Title: Nickel/cobalt homeostasis protein RcnB (rcnB) in Escherichia coli

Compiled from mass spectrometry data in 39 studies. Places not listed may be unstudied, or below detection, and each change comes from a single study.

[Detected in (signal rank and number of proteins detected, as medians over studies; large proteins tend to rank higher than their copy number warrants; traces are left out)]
• biofilm; #900 of 2400 (1 study)
• cultured cells (Escherichia coli with Escherichia phage hildybeyeler); #910 of 2400 (1 study)
• cultured cells; #980 of 1900 (34 studies, middle half 780 to 1200)
• cultured cells (Escherichia coli with Escherichia virus T7); #1300 of 2700 (1 study)

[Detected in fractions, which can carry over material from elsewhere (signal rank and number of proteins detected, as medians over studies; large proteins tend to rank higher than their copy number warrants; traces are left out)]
• cultured cells, extracellular vesicles; #130 of 580 (1 study)

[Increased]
• L31 deletion vs wild type, in Escherichia coli K-12 MG1655 cells: 1.8-fold (n=3)
• nitroxoline-resistant mutant M1 vs wild type, in Escherichia coli ATCC 25922 grown to early stationary phase in Mueller-Hinton broth: 3.2-fold (n=4)
• nitroxoline-resistant mutant M10 vs wild type, in Escherichia coli ATCC 25922 grown to early stationary phase in Mueller-Hinton broth: 7.1-fold (n=4)
• recA deletion vs wild type, both treated with ciprofloxacin, in Escherichia coli clinical isolate FI14 cultures in LB medium: 1.5-fold (n=6)
• tsp deletion vs wild type, in Escherichia coli K-12 MG1655 cells in late stationary phase LB culture: 2-fold (n=3)

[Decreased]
• dnaKJ deletion vs wild type, in Escherichia coli MG1655 cells grown in LB: 1.5-fold (n=2)
• human serum vs RPMI medium, 2 h, in Escherichia coli clinical strain MS14384 cells: 1.7-fold (n=6)
• 90 min outgrowth vs stationary phase (0 min), in Escherichia coli K-12 cells growing in LB: 6.5-fold (n=2)

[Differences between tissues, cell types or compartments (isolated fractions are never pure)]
• outer membrane vesicles vs parent whole bacteria, in Escherichia coli cultured cells: 4.3-fold lower (n=3)